Title: DST (Dystonin) in Bos taurus

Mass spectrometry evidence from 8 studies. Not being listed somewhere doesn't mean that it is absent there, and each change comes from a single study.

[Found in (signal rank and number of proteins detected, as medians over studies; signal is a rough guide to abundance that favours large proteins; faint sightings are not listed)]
- arcuate nucleus  rank 70 of 4300 (1 study)
- rumen epithelium  rank 360 of 3000 (1 study)
- anterior pituitary  rank 820 of 3800 (1 study)
- kidney  rank 1800 of 5200 (1 study)
- testis  rank 1900 of 4400 (1 study)
- granulosa cells  rank 2000 of 4100 (1 study)

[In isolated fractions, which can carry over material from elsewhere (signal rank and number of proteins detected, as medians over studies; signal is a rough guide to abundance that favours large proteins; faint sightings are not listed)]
- lens cortex, insoluble fraction  rank 130 of 1200 (1 study)

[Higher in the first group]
- conventional differentiation medium vs undifferentiated myoblasts in myoblast medium [primary bovine myoblast lines derived from skeletal muscle and expanded in culture]: 1.5× (n=2)

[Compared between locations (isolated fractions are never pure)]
- outer cortex region 2 vs inner cortex [insoluble fraction of lens cortex fiber cells from bovine lenses]: 15× higher (n=4)